== LOC100384793, Alanine aminotransferase9 in Zea mays ==

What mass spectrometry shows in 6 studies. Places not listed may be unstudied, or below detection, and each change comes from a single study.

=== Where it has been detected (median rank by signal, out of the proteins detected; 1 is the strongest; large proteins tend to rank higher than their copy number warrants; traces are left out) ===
root (Zea mays with Herbaspirillum seropedicae)  #320 of 1000 (1 study)
root  #350 of 1000 (4 studies, 100 to 570)
leaf  #550 of 1500 (3 studies, 430 to 570)